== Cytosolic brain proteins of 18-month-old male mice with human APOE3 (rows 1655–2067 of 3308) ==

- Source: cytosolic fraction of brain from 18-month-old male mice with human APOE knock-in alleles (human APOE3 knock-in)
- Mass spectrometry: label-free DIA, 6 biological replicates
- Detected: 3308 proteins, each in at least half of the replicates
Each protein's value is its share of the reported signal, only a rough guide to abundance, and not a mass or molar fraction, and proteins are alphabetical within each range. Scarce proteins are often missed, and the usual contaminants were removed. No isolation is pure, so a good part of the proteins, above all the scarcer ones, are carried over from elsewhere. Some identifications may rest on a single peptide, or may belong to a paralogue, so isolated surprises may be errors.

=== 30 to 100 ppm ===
ATP-binding cassette sub-family D member 3 (Abcd3); Actin-binding LIM protein 1 (Ablim1); BRISC complex subunit Abraxas 2 (Abraxas2); Isobutyryl-CoA dehydrogenase, mitochondrial (Acad8); Very long-chain specific acyl-CoA dehydrogenase, mitochondrial (Acadvl); Acyl-CoA-binding domain-containing protein 6 (Acbd6); Acyl-coenzyme A thioesterase 11 (Acot11); Fatty acid CoA ligase Acsl3 (Acsl3).
Actin, alpha skeletal muscle (Acta1); Adenylate cyclase type 5 (Adcy5); Gamma-adducin (Add3); Acireductone dioxygenase (Adi1); Arf-GAP with GTPase, ANK repeat and PH domain-containing protein 2 (Agap2); Arf-GAP domain and FG repeat-containing protein 1 (Agfg1); 1-acyl-sn-glycerol-3-phosphate acyltransferase gamma (Agpat3); Alpha-2-HS-glycoprotein (Ahsg).
AH receptor-interacting protein (Aip); Adenylate kinase 2, mitochondrial (Ak2); Adenylate kinase isoenzyme 5 (Ak5); A-kinase anchor protein 12 (Akap12); RAC-alpha serine/threonine-protein kinase (Akt1); RAC-gamma serine/threonine-protein kinase (Akt3); Retinal dehydrogenase 2 (Aldh1a2); Alpha-1,3/1,6-mannosyltransferase ALG2 (Alg2).
N-acetylglucosamine-6-phosphate deacetylase (Amdhd2); Rabankyrin-5 (Ankfy1); Ankyrin repeat and MYND domain-containing protein 2 (Ankmy2); Ankyrin repeat and sterile alpha motif domain-containing protein 1B (Anks1b); Annexin A4 (Anxa4); AP-1 complex subunit sigma-1A (Ap1s1); AP-2 complex subunit sigma (Ap2s1); AP-3 complex subunit sigma-2 (Ap3s2).
Adipocyte plasma membrane-associated protein (Apmap); ADP-ribosylation factor GTPase-activating protein 1 (Arfgap1); Brefeldin A-inhibited guanine nucleotide-exchange protein 2 (Arfgef2); Brefeldin A-inhibited guanine nucleotide-exchange protein 3 (Arfgef3); Rho GTPase-activating protein 44 (Arhgap44); Rho GDP-dissociation inhibitor 2 (Arhgdib); Rho guanine nucleotide exchange factor 12 (Arhgef12); E3 ubiquitin-protein ligase ARIH1 (Arih1).
Armadillo repeat-containing protein 8 (Armc8); Arylsulfatase A (Arsa); Ubiquitin-like modifier-activating enzyme ATG7 (Atg7); Potassium-transporting ATPase alpha chain 2 (Atp12a); Sarcoplasmic/endoplasmic reticulum calcium ATPase 1 (Atp2a1); Plasma membrane calcium-transporting ATPase 4 (Atp2b4); ATP synthase peripheral stalk subunit OSCP, mitochondrial (Atp5po); Ataxin-2-like protein (Atxn2l).
BRISC and BRCA1-A complex member 1 (Babam1); BRISC and BRCA1-A complex member 2 (Babam2); BAR/IMD domain-containing adapter protein 2 (Baiap2); Apoptosis regulator BAX (Bax); Breast carcinoma-amplified sequence 1 homolog (Bcas1); Bridge-like lipid transfer protein family member 3B (Bltp3b); Bisphosphoglycerate mutase (Bpgm); Lys-63-specific deubiquitinase BRCC36 (Brcc3).
BRO1 domain-containing protein BROX (Brox); Basigin (Bsg); Transcription factor BTF3 (Btf3); Mitotic checkpoint protein BUB3 (Bub3); eIF5-mimic protein 2 (Bzw1); Carbonic anhydrase 1 (Ca1); Cell adhesion molecule 2 (Cadm2); Calcium-dependent secretion activator 2 (Cadps2).
Calumenin (Calu); Calcium/calmodulin-dependent protein kinase type II subunit gamma (Camk2g); Cullin-associated NEDD8-dissociated protein 2 (Cand2); Macrophage-capping protein (Capg); Calpain-1 catalytic subunit (Capn1); Histone-arginine methyltransferase CARM1 (Carm1); Cytosolic arginine sensor for mTORC1 subunit 2 (Castor2); Catalase (Cat).
Chromobox protein homolog 3 (Cbx3); Coiled-coil domain-containing protein 93 (Ccdc93); Centriole, cilia and spindle-associated protein (Ccsap); Cytidine deaminase (Cda); Centrosomal protein of 170 kDa protein B (Cep170b); Cilia- and flagella-associated protein 36 (Cfap36); Craniofacial development protein 1 (Cfdp1); Neural cell adhesion molecule L1-like protein (Chl1).
Cold-inducible RNA-binding protein (Cirbp); Cytoskeleton-associated protein 4 (Ckap4); Chloride intracellular channel protein 4 (Clic4); CAP-Gly domain-containing linker protein 2 (Clip2); Calsyntenin-1 (Clstn1); Clusterin (Clu); CCR4-NOT transcription complex subunit 1 (Cnot1); Protein canopy homolog 2 (Cnpy2).
Contactin-associated protein-like 2 (Cntnap2); Coatomer subunit gamma-2 (Copg2); Ubiquinone biosynthesis protein COQ9, mitochondrial (Coq9); Cytochrome c oxidase subunit 4 isoform 1, mitochondrial (Cox4i1); Cytochrome c oxidase subunit 5A, mitochondrial (Cox5a); Carbamoyl-phosphate synthase [ammonia], mitochondrial (Cps1); CREB-regulated transcription coactivator 1 (Crtc1); Quinone oxidoreductase-like protein 1 (Cryzl1).
Casein kinase I isoform alpha (Csnk1a1); Casein kinase I isoform delta (Csnk1d); CTP synthase 1 (Ctps1); Cullin-4B (Cul4b); Cytochrome b5 (Cyb5a); Cytochrome c1, heme protein, mitochondrial (Cyc1); Cholesterol 24-hydroxylase (Cyp46a1); DAZ-associated protein 1 (Dazap1).
Serine/threonine-protein kinase DCLK2 (Dclk2); Protein DDI1 homolog 2 (Ddi2); Dolichyl-diphosphooligosaccharide--protein glycosyltransferase 48 kDa subunit (Ddost); Probable ATP-dependent RNA helicase DDX49 (Ddx49); Diacylglycerol kinase gamma (Dgkg); Diacylglycerol kinase theta (Dgkq); Disco-interacting protein 2 homolog A (Dip2a); Disks large homolog 4 (Dlg4).
DnaJ homolog subfamily A member 1 (Dnaja1); A-type potassium channel modulatory protein DPP6 (Dpp6); Dipeptidyl peptidase 2 (Dpp7); Dipeptidyl peptidase 8 (Dpp8); Dipeptidyl peptidase 9 (Dpp9); Dystonin (Dst); Dystrobrevin alpha (Dtna); Cytoplasmic dynein 1 intermediate chain 2 (Dync1i2).
Enoyl-CoA delta isomerase 2 (Eci2); Proteasome adapter and scaffold protein ECM29 (Ecpas); Translation initiation factor eIF2B subunit epsilon (Eif2b5); Eukaryotic translation initiation factor 2 subunit 3, X-linked (Eif2s3x); Eukaryotic translation initiation factor 3 subunit G (Eif3g); Eukaryotic translation initiation factor 3 subunit H (Eif3h); Eukaryotic translation initiation factor 5B (Eif5b); Elongator complex protein 3 (Elp3).
Protein 4.1 (Epb41); Epiplakin (Eppk1); Ermin (Ermn); Endoplasmic reticulum resident protein 44 (Erp44); Ethanolamine-phosphate phospho-lyase (Etnppl); Ena/VASP-like protein (Evl); Exocyst complex component 1 (Exoc1); Exocyst complex component 4 (Exoc4).
Fatty-acid amide hydrolase 1 (Faah); Oxaloacetate tautomerase FAHD1, mitochondrial (Fahd1); Protein FAM114A2 (Fam114a2); Constitutive coactivator of PPAR-gamma-like protein 1 (FAM120A); Soluble lamin-associated protein of 75 kDa (Fam169a); F-box only protein 7 (Fbxo7); Ferrochelatase, mitochondrial (Fech); Fibrinogen alpha chain (Fga).
Peptidyl-prolyl cis-trans isomerase FKBP1B (Fkbp1b); Peptidyl-prolyl cis-trans isomerase FKBP3 (Fkbp3); Filamin-A (Flna); Filamin-B (Flnb); Protein farnesyltransferase/geranylgeranyltransferase type-1 subunit alpha (Fnta); FSD1-like protein (Fsd1l); Gamma-aminobutyric acid receptor-associated protein-like 2 (Gabarapl2); Cyclin-G-associated kinase (Gak).
UDP-glucose 4-epimerase (Gale); ADP-ribosylation factor-binding protein GGA3 (Gga3); Glutathione hydrolase 7 (Ggt7); PDZ domain-containing protein GIPC1 (Gipc1); Gap junction alpha-1 protein (Gja1); Glycerol kinase (Gk); Mannose-1-phosphate guanylyltransferase regulatory subunit alpha (Gmppa); GMP reductase 2 (Gmpr2).
Guanine nucleotide-binding protein G(z) subunit alpha (Gnaz); Glycerol-3-phosphate dehydrogenase, mitochondrial (Gpd2); Phospholipid hydroperoxide glutathione peroxidase GPX4 (Gpx4); GRIP1-associated protein 1 (Gripap1); Gasdermin-E (Gsdme); Eukaryotic peptide chain release factor GTP-binding subunit ERF3B (Gspt2); Glutathione S-transferase kappa 1 (Gstk1); Glutathione S-transferase theta-1 (Gstt1).
GTP-binding protein 1 (Gtpbp1); Glycogen [starch] synthase, muscle (Gys1); Hydroxyacylglutathione hydrolase-like protein (Haghl); Protein deacetylase HDAC6 (Hdac6); Vigilin (Hdlbp); Heme-binding protein 1 (Hebp1); E3 ubiquitin-protein ligase HECTD1 (Hectd1); Protein Hikeshi (Hikeshi).
Huntingtin-interacting protein 1-related protein (Hip1r); Hydroxymethylglutaryl-CoA synthase, cytoplasmic (Hmgcs1); Heterogeneous nuclear ribonucleoprotein H2 (Hnrnph2); Homer protein homolog 1 (Homer1); Homer protein homolog 3 (Homer3); Estradiol 17-beta-dehydrogenase 11 (Hsd17b11); Peroxisomal multifunctional enzyme type 2 (Hsd17b4); Isoleucine--tRNA ligase, mitochondrial (Iars2).
Intercellular adhesion molecule 5 (Icam5); Interleukin enhancer-binding factor 3 (Ilf3); Inosine-5'-monophosphate dehydrogenase 1 (Impdh1); Inosine-5'-monophosphate dehydrogenase 2 (Impdh2); Inverted formin-2 (Inf2); Importin-4 (Ipo4); Importin-9 (Ipo9); Iron-sulfur cluster assembly 1 homolog, mitochondrial (Isca1).
Inositol-tetrakisphosphate 1-kinase (Itpk1); Intersectin-1 (Itsn1); Katanin p60 ATPase-containing subunit A-like 1 (Katnal1); Potassium channel subfamily K member 2 (Kcnk2); Kinesin-associated protein 3 (Kifap3); Kininogen-1 (Kng1); Keratin, type II cytoskeletal 8 (Krt8); Kynurenine--oxoglutarate transaminase 1 (Kyat1).
Ragulator complex protein LAMTOR5 (Lamtor5); Leiomodin-3 (Lmod3); Leucyl-cystinyl aminopeptidase (Lnpep); Alpha-2-macroglobulin receptor-associated protein (Lrpap1); Leucine-rich PPR motif-containing protein, mitochondrial (Lrpprc); Leucine-rich repeat-containing protein 40 (Lrrc40); Limbic system-associated membrane protein (Lsamp); Protein LZIC (Lzic).
Leucine zipper transcription factor-like protein 1 (Lztfl1); ADP-ribose glycohydrolase MACROD1 (Macrod1); ADP-ribose glycohydrolase MACROD2 (Macrod2); Membrane-associated guanylate kinase, WW and PDZ domain-containing protein 1 (Magi1); Dual specificity mitogen-activated protein kinase kinase 6 (Map2k6); MAP6 domain-containing protein 1 (Map6d1); Ensconsin (Map7); MAP7 domain-containing protein 2 (Map7d2).
Myristoylated alanine-rich C-kinase substrate (Marcks); MAP/microtubule affinity-regulating kinase 3 (Mark3); Methylcrotonoyl-CoA carboxylase subunit alpha, mitochondrial (Mccc1); Migration and invasion enhancer 1 (Mien1); MMS19 nucleotide excision repair protein homolog (Mms19); Protein MON2 homolog (Mon2); Membrane-spanning 4-domains subfamily A member 10 (Ms4a10); RNA-binding protein Musashi homolog 2 (Msi2).
Moesin (Msn); Methionine-R-sulfoxide reductase B2, mitochondrial (Msrb2); Protein LYRIC (Mtdh); Myotubularin-related protein 9 (Mtmr9); Serine/threonine-protein kinase mTOR (Mtor); Protein MTSS 2 (Mtss2); Diphosphomevalonate decarboxylase (Mvd); Mevalonate kinase (Mvk).
N-alpha-acetyltransferase 15, NatA auxiliary subunit (Naa15); Neural cell adhesion molecule 2 (Ncam2); Neuronal calcium sensor 1 (Ncs1); Protein NDRG1 (Ndrg1); NADH dehydrogenase [ubiquinone] flavoprotein 2, mitochondrial (Ndufv2); N-terminal EF-hand calcium-binding protein 1 (Necab1); E3 ubiquitin-protein ligase NEDD4-like (Nedd4l); Neurofibromin (Nf1).
Cysteine desulfurase (Nfs1); Protein NipSnap homolog 3B (Nipsnap3b); Non-POU domain-containing octamer-binding protein (Nono); Probable aminopeptidase NPEPL1 (Npepl1); Nuclear protein localization protein 4 homolog (Nploc4); Nardilysin (Nrdc); Nuclear receptor-interacting protein 2 (Nrip2); Cytosolic purine 5'-nucleotidase (Nt5c2).
Bis(5'-nucleosyl)-tetraphosphatase [asymmetrical] (Nudt2); Protein O-GlcNAcase (Oga); Oxysterol-binding protein-related protein 8 (Osbpl8); Osteoclast-stimulating factor 1 (Ostf1); Peptidyl-glycine alpha-amidating monooxygenase (Pam); Bifunctional 3'-phosphoadenosine 5'-phosphosulfate synthase 1 (Papss1); Alpha-parvin (Parva); Pterin-4-alpha-carbinolamine dehydratase (Pcbd1).
Phosphoenolpyruvate carboxykinase [GTP], mitochondrial (Pck2); Prenylcysteine oxidase 1 (Pcyox1); Programmed cell death protein 5 (Pdcd5); 2',5'-phosphodiesterase 12 (Pde12); Dual specificity calcium/calmodulin-dependent 3',5'-cyclic nucleotide phosphodiesterase 1C (Pde1c); cGMP-dependent 3',5'-cyclic phosphodiesterase (Pde2a); [Pyruvate dehydrogenase (acetyl-transferring)] kinase isozyme 2, mitochondrial (Pdk2); PDZ and LIM domain protein 5 (Pdlim5).
PRKCA-binding protein (Pick1); Phosphatidylinositol transfer protein beta isoform (Pitpnb); Membrane-associated phosphatidylinositol transfer protein 1 (Pitpnm1); 1-phosphatidylinositol 4,5-bisphosphate phosphodiesterase delta-1 (Plcd1); Inactive phospholipase C-like protein 1 (Plcl1); Inactive phospholipase C-like protein 2 (Plcl2); Plastin-1 (Pls1); Mitochondrial-processing peptidase subunit alpha (Pmpca).
Protein phosphatase 1G (Ppm1g); Serine/threonine-protein phosphatase PP1-gamma catalytic subunit (Ppp1cc); Serine/threonine-protein phosphatase 2A 56 kDa regulatory subunit alpha isoform (Ppp2r5a); Serine/threonine-protein phosphatase 6 regulatory subunit 2 (Ppp6r2); Serine/threonine-protein phosphatase 6 regulatory subunit 3 (Ppp6r3); PRA1 family protein 2 (Praf2); Peroxiredoxin-4 (Prdx4); cAMP-dependent protein kinase type I-beta regulatory subunit (Prkar1b).
Protein kinase C alpha type (Prkca); Pre-mRNA-processing factor 19 (Prpf19); Protein PRRC2A (Prrc2a); Protein PRRC2C (Prrc2c); Prosaposin (Psap); Proteasome activator complex subunit 2 (Psme2); Proteasome activator complex subunit 3 (Psme3); Proteasome assembly chaperone 1 (Psmg1).
Paraspeckle component 1 (Pspc1); Polypyrimidine tract-binding protein 2 (Ptbp2); Focal adhesion kinase 1 (Ptk2); Tyrosine-protein phosphatase non-receptor type 5 (Ptpn5); Poly(U)-binding-splicing factor PUF60 (Puf60); Rab11 family-interacting protein 5 (Rab11fip5); Ras-related protein Rab-12 (Rab12); Ras-related protein Rab-3B (Rab3b).
Rab3 GTPase-activating protein catalytic subunit (Rab3gap1); Ras-related protein Rab-4A (Rab4a); Ras-related protein Rab-8B (Rab8b); Rab GTPase-binding effector protein 1 (Rabep1); Rab9 effector protein with kelch motifs (Rabepk); Rab GTPase-activating protein 1 (Rabgap1); Geranylgeranyl transferase type-2 subunit beta (Rabggtb); UV excision repair protein RAD23 homolog A (Rad23a).
Ran GTPase-activating protein 1 (Rangap1); RNA-binding protein 12 (Rbm12); RNA-binding protein 39 (Rbm39); Calcipressin-1 (Rcan1); Radixin (Rdx); Receptor expression-enhancing protein 2 (Reep2); Rho-related GTP-binding protein RhoB (Rhob); Rho-related GTP-binding protein RhoG (Rhog).
RAB7A-interacting MON1-CCZ1 complex subunit 1 (Rimoc1); Rho family-interacting cell polarization regulator 1 (Ripor1); Retinaldehyde-binding protein 1 (Rlbp1); Large ribosomal subunit protein uL3-like (Rpl3l); Small ribosomal subunit protein uS19 (Rps15); Small ribosomal subunit protein eS27 (Rps27); Regulatory-associated protein of mTOR (Rptor); Ras-related GTP-binding protein A (Rraga).
Ras-related GTP-binding protein C (Rragc); Ribosome-binding protein 1 (Rrbp1); Ras suppressor protein 1 (Rsu1); RNA 3'-terminal phosphate cyclase (RtcA); RNA transcription, translation and transport factor protein (RTRAF); Protein S100-A13 (S100a13); Small COPII coat GTPase SAR1B (Sar1b); Spliceosome associated factor 3, U4/U6 recycling protein (Sart3).
Saccharopine dehydrogenase-like oxidoreductase (Sccpdh); Selenocysteine lyase (Scly); SCY1-like protein 2 (Scyl2); Vesicle-trafficking protein SEC22b (Sec22b); SEC23-interacting protein (Sec23ip); Selenide, water dikinase 1 (Sephs1); Septin-2 (Septin2); SERPINE1 mRNA-binding protein 1 (Serbp1).
Seizure 6-like protein 2 (Sez6l2); Splicing factor, proline- and glutamine-rich (Sfpq); Sideroflexin-3 (Sfxn3); Small G protein signaling modulator 1 (Sgsm1); Endophilin-A2 (Sh3gl1); Endophilin-A3 (Sh3gl3); Tyrosine-protein phosphatase non-receptor type substrate 1 (Sirpa); Electrogenic aspartate/glutamate antiporter SLC25A12, mitochondrial (Slc25a12).
Long-chain fatty acid transport protein 1 (Slc27a1); Solute carrier family 2, facilitated glucose transporter member 1 (Slc2a1); Band 3 anion transport protein (Slc4a1); Sodium/calcium exchanger 2 (Slc8a2); STE20-like serine/threonine-protein kinase (Slk); U1 small nuclear ribonucleoprotein 70 kDa (Snrnp70); U2 small nuclear ribonucleoprotein A' (Snrpa1); Small nuclear ribonucleoprotein Sm D1 (Snrpd1).
Sorting nexin-17 (Snx17); Sortilin (Sort1); Spartin (Spart); SLIT-ROBO Rho GTPase-activating protein 2 (Srgap2); SRSF protein kinase 2 (Srpk2); Signal transducing adapter molecule 1 (Stam); START domain-containing protein 10 (Stard10); Signal transducer and activator of transcription 3 (Stat3).
Serine/threonine-protein kinase 38-like (Stk38l); Striatin-4 (Strn4); E3 ubiquitin-protein ligase CHIP (Stub1); Syntaxin-7 (Stx7); Sulfite oxidase, mitochondrial (Suox); Transcription elongation factor SPT5 (Supt5h); Transport and Golgi organization 2 homolog (Tango2); Threonine--tRNA ligase 2, cytoplasmic (Tars3).
Tubulin-specific chaperone D (Tbcd); Tubulin-specific chaperone E (Tbce); Tubulin-specific chaperone cofactor E-like protein (Tbcel); Transferrin receptor protein 1 (Tfrc); Protein-glutamine gamma-glutamyltransferase 2 (Tgm2); Threonine synthase-like 1 (Thnsl1); Transmembrane emp24 domain-containing protein 10 (Tmed10); Tropomodulin-2 (Tmod2).
Transportin-3 (Tnpo3); Tryptophan 5-hydroxylase 2 (Tph2); Tropomyosin alpha-1 chain (Tpm1); Tropomyosin alpha-4 chain (Tpm4); Tumor protein p63-regulated gene 1-like protein (Tprg1l); Trafficking protein particle complex subunit 2 (Trappc2); Multifunctional methyltransferase subunit TRM112-like protein (Trmt112); Tumor susceptibility gene 101 protein (Tsg101).
Translin-associated protein X (Tsnax); Tubulin gamma-1 chain (Tubg1); Thioredoxin domain-containing protein 12 (Txndc12); Thioredoxin domain-containing protein 5 (Txndc5); Thioredoxin reductase 2, mitochondrial (Txnrd2); Splicing factor U2AF 65 kDa subunit (U2af2); UDP-N-acetylhexosamine pyrophosphorylase (Uap1); Ubiquitin-like modifier-activating enzyme 5 (Uba5).
Ubiquitin-conjugating enzyme E2 J1 (Ube2j1); Ubiquitin conjugation factor E4 B (Ube4b); Ubiquilin-4 (Ubqln4); UBX domain-containing protein 7 (Ubxn7); Uridine 5'-monophosphate synthase (Umps); Ubiquitin carboxyl-terminal hydrolase 13 (Usp13); Protein VAC14 homolog (Vac14); Deubiquitinating protein VCPIP1 (Vcpip1).
Spermatogenesis-defective protein 39 homolog (Vipas39); Intermembrane lipid transfer protein VPS13A (Vps13a); Intermembrane lipid transfer protein VPS13C (Vps13c); Vacuolar protein sorting-associated protein 45 (Vps45); WASH complex subunit 4 (Washc4); WD repeat-containing protein 11 (Wdr11); WD repeat-containing protein 44 (Wdr44); Methylosome protein WDR77 (Wdr77).
Serine/threonine-protein kinase WNK2 (Wnk2); Xyloside xylosyltransferase 1 (Xxylt1); Y-box-binding protein 1 (Ybx1); Protein zyg-11 homolog B (Zyg11b); Zyxin (Zyx).